== Rattus norvegicus Pggt1b – Geranylgeranyl transferase type-1 subunit beta [P53610] ==

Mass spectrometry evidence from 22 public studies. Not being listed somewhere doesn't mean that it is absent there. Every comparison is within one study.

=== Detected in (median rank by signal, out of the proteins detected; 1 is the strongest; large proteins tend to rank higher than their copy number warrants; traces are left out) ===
trigeminal ganglion  rank 1700 of 4800 (1 study)
neurointermediate lobe of pituitary  rank 2400 of 7000 (1 study)
INS-1 832/13 cells  rank 1700 of 3200 (1 study)
PC12 cells  rank 1700 of 2900 (2 studies, 1300 to 2100)
INS-1E cells  rank 4100 of 10000 (1 study)
heart primordium  rank 3500 of 7200 (1 study)
NR8383 cells  rank 3200 of 6000 (1 study)
lateral septum  rank 2600 of 3800 (1 study)
primitive heart tube  rank 3900 of 7100 (1 study)
heart  rank 3900 of 6500 (2 studies, 3800 to 4000)
right ventricle  rank 3600 of 5300 (1 study)
spinal cord  rank 4100 of 6600 (3 studies, 3300 to 4200)
left ventricle  rank 3700 of 5400 (1 study)
cultured neuronal cells  rank 4100 of 6300 (1 study)
frontal cortex  rank 4600 of 6700 (1 study)
kidney  rank 5100 of 7600 (2 studies, 4900 to 5300)
hippocampus  rank 5300 of 8000 (3 studies, 3700 to 6100)

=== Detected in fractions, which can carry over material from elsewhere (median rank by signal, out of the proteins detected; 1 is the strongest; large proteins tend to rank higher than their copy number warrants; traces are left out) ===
INS-1E cells, cytoplasm  rank 1900 of 6800 (1 study)

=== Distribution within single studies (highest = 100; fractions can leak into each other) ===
fractions of INS-1E cells: cytoplasm 100, whole 32, membranes 1

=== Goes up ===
membrane-enriched fraction of rat L6 myoblast cell line differentiated into myotubes | 3 days of differentiation vs undifferentiated myoblasts | 1.6-fold (n=3)
membrane-enriched fraction of rat L6 myoblast cell line differentiated into myotubes | 7-day myotubes vs undifferentiated myoblasts | 1.9-fold (n=3)

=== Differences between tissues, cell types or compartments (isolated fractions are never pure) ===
Rattus norvegicus INS-1E cells | cytoplasm vs total lysate | 2.3-fold higher (n=3)
Rattus norvegicus INS-1E cells | membrane fraction vs total lysate | 26-fold lower (n=3)